# PE P-17:0_20:4

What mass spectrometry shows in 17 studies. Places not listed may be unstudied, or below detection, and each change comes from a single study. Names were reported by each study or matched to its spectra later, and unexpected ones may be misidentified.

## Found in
blood plasma (Mus musculus) — 3 studies
brain (Mus musculus) — 2 studies
ear skin (Mus musculus) — 2 studies
subcutaneous adipose tissue (Homo sapiens) — 1 study
visceral adipose tissue (Homo sapiens) — 1 study
blood plasma (Homo sapiens) — 1 study
HCT116 spheroids (Homo sapiens) — 1 study
HT-29 spheroids (Homo sapiens) — 1 study
U2OS cells (Homo sapiens) — 1 study
HT-1080 cells (Homo sapiens) — 1 study
adrenal gland (Mus musculus) — 1 study
kidney (Mus musculus) — 1 study
small intestine (Mus musculus) — 1 study
heart (Mus musculus) — 1 study
lung airways (Mus musculus) — 1 study
lung (Mus musculus) — 1 study
heart ventricle (Mus musculus) — 1 study
CD8+ T cells (Mus musculus) — 1 study
mPDAC1 cells (Mus musculus) — 1 study
pancreatic cancer cells (Mus musculus) — 1 study
liver (Mus musculus) — 1 study

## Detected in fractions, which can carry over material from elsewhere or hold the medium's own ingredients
skeletal muscle, mitochondria (Homo sapiens) — 1 study
kidney cortex, mitochondria (Rattus norvegicus) — 1 study

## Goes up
atria of approximately 20-week-old female FVB/N mice | dnPI3K transgene (homozygous) vs non-transgenic, females | 1.6× (n=10)
atria of approximately 20-week-old male FVB/N mice | dnPI3K transgene (homozygous) vs non-transgenic, males | 1.8× (n=7)
ventricles of 26-week-old female mice | dilated cardiomyopathy vs non-transgenic, both on standard chow | 1.9× (n=8)
ventricles of 26-week-old male mice | dilated cardiomyopathy vs non-transgenic, both on standard chow | 1.5× (n=7)

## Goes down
blood plasma of 26-week-old female mice | alkylglycerol diet vs standard chow, in non-transgenic mice | 2× (n=11)
activated OT-I CD8+ T cells from mice expanded in culture | phosphoethanolamine (1 day) vs control medium | 7.5× (n=5)
activated OT-I CD8+ T cells from mice expanded in culture | phosphoethanolamine (3 days) vs control medium | 19× (n=5)
activated OT-I CD8+ T cells from mice expanded in culture | phosphoethanolamine (5 days) vs control medium | 15× (n=5)
ear skin of 8-10 week old male C57BL/6J mice | Fads2 knockout vs wild type | 2.9× (n=3)
ear skin of mice at 10 weeks of age | Spade vs wild type at 10 weeks | 1.5× (n=3)
kidney of 8-10 week old male C57BL/6J mice | Fads2 knockout vs wild type | 2.8× (n=3)
KrasG12D; Trp53-null mouse pancreatic ductal adenocarcinoma cells (mPDAC1) cultured in TIFM supplemented with 1.149 mM arginine vs KrasG12D; Trp53-null mouse pancreatic ductal adenocarcinoma cells (mPDAC1) cultured in TIFM | arginine supplementation (1.149 mM) vs none, in TIFM with lipid-replete serum | 1.7× (n=3)